NADP+

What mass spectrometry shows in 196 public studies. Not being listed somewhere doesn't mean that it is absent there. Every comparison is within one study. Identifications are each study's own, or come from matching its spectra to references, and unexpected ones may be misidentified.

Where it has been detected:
liver (Mus musculus) [17 studies]
infected red blood cells (Plasmodium falciparum with Homo sapiens) [13 studies]
kidney (Mus musculus) [9 studies]
heart (Mus musculus) [8 studies]
K562 cells (Homo sapiens) [6 studies]
gastrocnemius muscle (Mus musculus) [4 studies]
CD8+ T cells (Mus musculus) [4 studies]
brain (Mus musculus) [4 studies]
cultured cells (Escherichia coli) [3 studies]
red blood cells (Homo sapiens) [3 studies]
left ventricle (Homo sapiens) [3 studies]
quadriceps muscle (Mus musculus) [3 studies]
liver (Rattus norvegicus) [3 studies]
cultured cells (Saccharomyces cerevisiae) [3 studies]
cultured cells (Synechococcus elongatus) [3 studies]
larva (Danio rerio) [2 studies]
prostate cancer cell lines (Homo sapiens) [2 studies]
stomach cancer cell lines (Homo sapiens) [2 studies]
thyroid cancer cells (Homo sapiens) [2 studies]
urinary tract cancer cells (Homo sapiens) [2 studies]
pancreas (Homo sapiens) [2 studies]
CAR T cells (Homo sapiens) [2 studies]
A375 cells (Homo sapiens) [2 studies]
A549 cells (Homo sapiens) [2 studies]
HEK293 cells (Homo sapiens) [2 studies]
blood (Homo sapiens) [2 studies]
SEM cells (Homo sapiens) [2 studies]
MDA-MB-231 cells (Homo sapiens) [2 studies]
lung fibroblasts (Mus musculus) [2 studies]
RAW264.7 cells (Mus musculus) [2 studies]
blood plasma (Mus musculus) [2 studies]
brown adipose tissue (Mus musculus) [2 studies]
lung (Mus musculus) [2 studies]
bone marrow-derived macrophages (Mus musculus) [2 studies]
retina (Mus musculus) [2 studies]
frontal cortex (Mus musculus) [2 studies]
spleen (Mus musculus) [2 studies]
cortex (Mus musculus) [2 studies]
hippocampus (Mus musculus) [2 studies]
whole animal (Caenorhabditis elegans) [1 study]
L1 larva (Caenorhabditis elegans) [1 study]
mother bulb (Corydalis yanhusuo) [1 study]
son bulb (Corydalis yanhusuo) [1 study]
embryo (Danio rerio) [1 study]
liver (Danio rerio) [1 study]
cultured cells (Enterococcus faecalis) [1 study]
fruit (Eriobotrya japonica) [1 study]
autonomic ganglia cancer cell lines (Homo sapiens) [1 study]
biliary tract cancer cell lines (Homo sapiens) [1 study]
bone cancer cell lines (Homo sapiens) [1 study]
breast cancer cell lines (Homo sapiens) [1 study]
central nervous system cancer cell lines (Homo sapiens) [1 study]
endometrium cancer cell lines (Homo sapiens) [1 study]
haematopoietic and lymphoid cancer cell lines (Homo sapiens) [1 study]
kidney cancer cell lines (Homo sapiens) [1 study]
large intestine cancer cell lines (Homo sapiens) [1 study]
liver cancer cell lines (Homo sapiens) [1 study]
lung cancer cell lines (Homo sapiens) [1 study]
esophagus cancer cell lines (Homo sapiens) [1 study]
ovary cancer cell lines (Homo sapiens) [1 study]
pancreas cancer cell lines (Homo sapiens) [1 study]
pleura cancer cell lines (Homo sapiens) [1 study]
salivary gland cancer cell lines (Homo sapiens) [1 study]
skin cancer cell lines (Homo sapiens) [1 study]
soft tissue cancer cell lines (Homo sapiens) [1 study]
upper aerodigestive tract cancer cell lines (Homo sapiens) [1 study]
liver (Homo sapiens) [1 study]
glioma cells (Homo sapiens) [1 study]
small airway epithelial cells (Homo sapiens) [1 study]
small airway epithelial cells (Homo sapiens with Human metapneumovirus) [1 study]
small airway epithelial cells (Homo sapiens with Human respiratory syncytial virus) [1 study]
lung fibroblasts (Homo sapiens) [1 study]
HepG2 cells (Homo sapiens) [1 study]
neuroblastoma cell lines (Homo sapiens) [1 study]
osteosarcoma cell lines (Homo sapiens) [1 study]
ovarian cancer cell lines (Homo sapiens) [1 study]
pancreatic cancer cell lines (Homo sapiens) [1 study]
soft tissue sarcoma cells (Homo sapiens) [1 study]
upper aerodigestive cancer cells (Homo sapiens) [1 study]
HTR-8/SVneo cells (Homo sapiens) [1 study]
fibroblasts (Homo sapiens) [1 study]
HT-1080 cells (Homo sapiens) [1 study]
HaCaT cells (Homo sapiens) [1 study]
HK-2 cells (Homo sapiens) [1 study]
786-O cells (Homo sapiens) [1 study]
786-M1A cells (Homo sapiens) [1 study]
786-M2A cells (Homo sapiens) [1 study]
HOG cells (Homo sapiens) [1 study]
neutrophils (Homo sapiens) [1 study]
blood serum (Homo sapiens) [1 study]
UOK262 cells (Homo sapiens) [1 study]
A549 cells (Homo sapiens with Rickettsia parkeri) [1 study]
ICC21 cells (Homo sapiens) [1 study]
prostate tumor xenograft (Homo sapiens with Mus musculus) [1 study]
tumor-associated myeloid cells (Homo sapiens) [1 study]
colorectal cancer cells (Homo sapiens) [1 study]
esophagus (Homo sapiens) [1 study]
KURAMOCHI cells (Homo sapiens) [1 study]
xenograft tumor (Homo sapiens with Mus musculus) [1 study]
cortical organoids (Homo sapiens) [1 study]
glioblastoma cells (Homo sapiens) [1 study]
skin-derived cells (Homo sapiens) [1 study]
U2OS cells (Homo sapiens) [1 study]
BT-474 cells (Homo sapiens) [1 study]
pulmonary artery smooth muscle cells (Homo sapiens) [1 study]
lymphoblastoid cells (Homo sapiens) [1 study]
articular chondrocytes (Homo sapiens) [1 study]
lung tumor (Homo sapiens) [1 study]
MIA PaCa-2 cells (Homo sapiens) [1 study]
red blood cells (Homo sapiens with Plasmodium falciparum) [1 study]
A375-VR cells (Homo sapiens) [1 study]
IMR-90 cells (Homo sapiens) [1 study]
A-498 cells (Homo sapiens) [1 study]
UMRC-2 cells (Homo sapiens) [1 study]
UMRC-6 cells (Homo sapiens) [1 study]
clear cell renal cell carcinoma (Homo sapiens) [1 study]
kidney (Homo sapiens) [1 study]
blood plasma (Homo sapiens) [1 study]
right atrium (Homo sapiens) [1 study]
right ventricle (Homo sapiens) [1 study]
cerebral cortex (Homo sapiens) [1 study]
lymphoblastoid cell lines (Homo sapiens) [1 study]
neural progenitor cells (Homo sapiens) [1 study]
iPSC-derived neural progenitor cells (Homo sapiens) [1 study]
iPSC-derived forebrain neurons (Homo sapiens) [1 study]
iPSC-derived forebrain excitatory neurons (Homo sapiens) [1 study]
143B cells (Homo sapiens) [1 study]
143B cells (Homo sapiens with Saccharomyces cerevisiae) [1 study]
NALM-6 cells (Homo sapiens) [1 study]
REH cells (Homo sapiens) [1 study]
PC-3 cells (Homo sapiens) [1 study]
MDS-L cells (Homo sapiens) [1 study]
glioma stem cells (Homo sapiens) [1 study]
cecal contents (Mesocricetus auratus) [1 study]
fibroblasts (Mus musculus) [1 study]
RAW264.7 cells (Mus musculus with murine norovirus 1) [1 study]
kidney cortex (Mus musculus) [1 study]
feces (Mus musculus) [1 study]
CD4+ T cells (Mus musculus) [1 study]
stress erythroid progenitors (Mus musculus) [1 study]
red blood cells (Mus musculus) [1 study]
skeletal muscle (tibialis anterior) (Mus musculus) [1 study]
skeletal muscle (upper arm) (Mus musculus) [1 study]
hematopoietic stem and progenitor cells (Mus musculus) [1 study]
tumor-infiltrating neutrophils (Mus musculus) [1 study]
Fh1fl/fl cells (Mus musculus) [1 study]
Fh1-/- cells (Mus musculus) [1 study]
kidney epithelial cells (Mus musculus) [1 study]
cerebral cortex (Mus musculus) [1 study]
mesenchymal stem cells (Mus musculus) [1 study]
tumor-associated myeloid cells (Mus musculus) [1 study]
cecal contents (Mus musculus) [1 study]
choroid plexus (Mus musculus) [1 study]
fetal brain (Mus musculus) [1 study]
fetal heart (Mus musculus) [1 study]
fetal liver (Mus musculus) [1 study]
placenta (Mus musculus) [1 study]
HY19636 cells (Mus musculus) [1 study]
MEL cells (Mus musculus) [1 study]
cecum (Mus musculus) [1 study]
small intestine (Mus musculus) [1 study]
extraocular muscle (Mus musculus) [1 study]
CAR-T cells (Mus musculus) [1 study]
bladder (Mus musculus) [1 study]
pancreas (Mus musculus) [1 study]
thymus (Mus musculus) [1 study]
tongue (Mus musculus) [1 study]
microglia (Mus musculus) [1 study]
articular chondrocytes (Mus musculus) [1 study]
extensor digitorum longus muscle (Mus musculus) [1 study]
soleus muscle (Mus musculus) [1 study]
lung tumor-derived cell lines (Mus musculus) [1 study]
MPNST cell lines (Mus musculus) [1 study]
3T3-L1 cells (Mus musculus) [1 study]
astrocytes (Mus musculus) [1 study]
small cell lung cancer cells (Mus musculus) [1 study]
T cells (Mus musculus) [1 study]
colon (Mus musculus) [1 study]
skeletal muscle (Oryctolagus cuniculus) [1 study]
endothelial cells (Ovis aries) [1 study]
cultured cells (Plasmodium falciparum) [1 study]
infected red blood cells (Plasmodium falciparum) [1 study]
cultured cells (Porphyromonas gingivalis) [1 study]
fruit (Prunus armeniaca) [1 study]
retina (Rattus norvegicus) [1 study]
blood plasma (Rattus norvegicus) [1 study]
gastrocnemius muscle (Rattus norvegicus) [1 study]
heart (Rattus norvegicus) [1 study]
white adipose tissue (Rattus norvegicus) [1 study]
hippocampus (Rattus norvegicus) [1 study]
kidney (Rattus norvegicus) [1 study]
lung (Rattus norvegicus) [1 study]
brown adipose tissue (Rattus norvegicus) [1 study]
INS-1 832/13 cells (Rattus norvegicus) [1 study]
adult female worms (Schistosoma mansoni) [1 study]
cultured cells (Staphylococcus aureus) [1 study]
cultured cells (Streptococcus mutans) [1 study]
cultured cells (Trypanosoma brucei brucei) [1 study]
feces (microbial community with Mus musculus) [1 study]
lake water column (microbial community) [1 study]

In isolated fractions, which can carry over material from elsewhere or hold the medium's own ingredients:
heart interstitial fluid, interstitial fluid (Mus musculus) [1 study]
kidney interstitial fluid, interstitial fluid (Mus musculus) [1 study]
liver interstitial fluid, interstitial fluid (Mus musculus) [1 study]
lung interstitial fluid, interstitial fluid (Mus musculus) [1 study]
mesenchymal stem cells, cytosol (Mus musculus) [1 study]
mesenchymal stem cells, mitochondria (Mus musculus) [1 study]
reactor water, culture medium (microbial community) [1 study]

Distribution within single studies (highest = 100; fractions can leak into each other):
Mus musculus: liver interstitial fluid interstitial fluid 100, kidney interstitial fluid interstitial fluid 29, heart interstitial fluid interstitial fluid 20, lung interstitial fluid interstitial fluid 14

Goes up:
day 7 of differentiation vs day 0, control siRNA — mouse 3T3-L1 cells — 2.2-fold (n=3)
786-O ccRCC cells vs HK2 renal epithelial cells — human 786-O clear cell renal carcinoma cells cultured in Plasmax with 2.5% FBS vs human HK2 renal proximal tubule epithelial cells cultured in Plasmax with 2.5% FBS — 1.7-fold (n=12)
vemurafenib-resistant vs parental — human A375 melanoma cells — 1.6-fold (n=4)
doxycycline (endogenous NRF2 knockdown, full-length NRF2 rescue) vs no doxycycline — human A549 lung cancer cells with doxycycline-inducible NRF2 shRNA and shRNA-resistant full-length NRF2 — 4.9-fold (n=4)
Sirt2 knockout vs wild type — CD8+ T cells purified from mouse spleen and stimulated with anti-CD3 for 72 h — 1.6-fold (n=4)
GOT1 knockout vs wild type, activated for 24 h — OT-I CD8+ T cells from mouse spleen and lymph nodes, activated in culture with anti-CD3 and anti-CD28 — 2.2-fold (n=3)
intestinal epithelium-specific TIGAR knockout vs wild type, both with DSS — colon tissue of TIGAR-floxed mice — 3.5-fold (n=3)
decoyinine (0.1 mg/mL, 15 min) vs DMSO — Enterococcus faecalis OG1RF cultured in FMC-AUG medium to OD600 0.25 — 1.5-fold (n=3)
MIPS15 (1 µM, 5 h) vs DMSO — cultured bloodstream-form Trypanosoma brucei brucei strain 427 cells — 1.7-fold (n=4)
OgdA/SsaD succinate-producing strain vs wild type — Synechococcus elongatus PCC 11801 cells grown at 1% CO2 — 2.6-fold (n=3)
OgdA/SsaD/PEPC succinate-producing strain vs wild type — Synechococcus elongatus PCC 11801 cells grown at 1% CO2 — 2-fold (n=3)
GSH1 deletion vs wild type — Saccharomyces cerevisiae cells grown in synthetic complete medium — 4.6-fold (n=5)
ccpA mutant vs wild type, 3 h — Staphylococcus aureus UAMS-1 cells grown in TSB with 14 mM glucose — 1.6-fold (n=3)
2 h after SAM withdrawal vs 0 h — SAM1 SAM2 double-knockout Saccharomyces cerevisiae cells (CEN.PK) — 2-fold (n=3)
4 h after SAM withdrawal vs 0 h — SAM1 SAM2 double-knockout Saccharomyces cerevisiae cells (CEN.PK) — 1.7-fold (n=3)
6 h after SAM withdrawal vs 0 h — SAM1 SAM2 double-knockout Saccharomyces cerevisiae cells (CEN.PK) — 2.2-fold (n=3)
high-sugar diet vs normal diet, both fasted — heads of adult Drosophila melanogaster fed a high-sugar diet vs heads of adult Drosophila melanogaster fed a normal diet — 1.7-fold (n=4)
Fh1 knockout vs Fh1 floxed, both with Cas9 only — Fh1 floxed mouse kidney epithelial cells expressing Cas9 — 2-fold (n=3)
0.1 uM doxorubicin (48 h) vs untreated — human MCF-7 cells — 1.6-fold (n=5)
p38 gamma knockdown vs scrambled control — human MDA-MB-231 breast cancer cells — 2.2-fold (n=10)
100 nM vs 2000 nM folic acid, both with vehicle — mouse erythroleukemia (MEL) cells — 1.6-fold (n=4)
BCS plus copper chloride vs BCS alone — human NALM6 leukemia cells — 1.9-fold (n=3)

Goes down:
LPS priming and ATP stimulation vs untreated — bone marrow-derived macrophages from mice, cultured with L929-conditioned medium — 1.9-fold (n=4)
5 uM Fasnall vs untreated — human BT-474 breast cancer cells (intracellular metabolites) — 1.6-fold (n=3)
40 uM Fasnall vs untreated — human BT-474 breast cancer cells (intracellular metabolites) — 2-fold (n=3)
Fbxo7 LacZ/LacZ mutant vs wild type, both activated for 48 h — CD4+ T cells isolated from spleens of Fbxo7 LacZ mice and activated in culture with anti-CD3 and anti-CD28 — 1.7-fold (n=6)
G6pd knockout vs G6pd control — activated splenic naive CD8+ T cells from male C57BL/6J mice, cultured with anti-CD3, anti-CD28 and IL-2 for 24 h — 29-fold (n=3)
RBP42 knockdown (2 days) vs wild type — bloodstream-form Trypanosoma brucei brucei RBP42Ty1 conditional knockdown cells — 5-fold (n=4)
15 h after SAM withdrawal vs 0 h — SAM1 SAM2 double-knockout Saccharomyces cerevisiae cells (CEN.PK) — 1.7-fold (n=3)
C9orf72 BAC transgene vs wild type, both given saline — frontal cortex of 6-month-old C9orf72 BAC transgenic mice vs frontal cortex of 6-month-old wild-type littermate mice — 1.7-fold (n=6)
100 nM folic acid for 1 day vs 2,000 nM folic acid — human K562 cells — 2-fold (n=4)
streptozotocin-induced diabetes vs non-diabetic, both on normal control diet — liver of adult male C57BL/6J mice fasted 16 h and then fed a liquid diet — 1.9-fold (n=8)
GalNAc-siChREBP vs GalNAc-siCtrl — liver of male obese-prone CD Sprague Dawley rats fed a high-fat/high-sucrose diet — 1.7-fold (n=4)
1 nM OT82 vs untreated — human MDS-L myelodysplastic syndrome cells — 2.4-fold (n=4)
BCS vs vehicle — human NALM6 leukemia cells — 1.8-fold (n=3)
42 days of cold storage vs 1 day — leukodepleted packed red blood cells from healthy adult donors in ACD-A/AS-3 additive solution, cold-stored — 3.5-fold (n=6)
hMPV 24 h vs hMPV 0 h — human small airway epithelial cells in culture — 2.6-fold (n=3)
ASCL1-high neuroendocrine floaters vs ASCL1-low non-neuroendocrine stickers — small cell lung cancer cells derived from Rb1/Trp53 floxed (RP) mouse tumours — 3.2-fold (n=10)
maturity period vs expansion period — son bulbs of field-grown Corydalis yanhusuo — 2.5-fold (n=3)
SLC1A1-WT overexpression vs BFP control — human UMRC-2 clear cell renal carcinoma cells stably expressing a cDNA — 1.6-fold (n=3)
PLX4720 (8 µM, 24 h) vs DMSO — human WM88 melanoma cells (BRAF-mutated, PLX4720-sensitive) — 1.6-fold (n=5)

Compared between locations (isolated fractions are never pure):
ccRCC tumour vs adjacent normal kidney, both sampled intraoperatively in vivo — Homo sapiens — 7.3-fold lower (n=5)
liver vs heart interstitial fluid — Mus musculus interstitial fluid — 3.4-fold higher (n=8)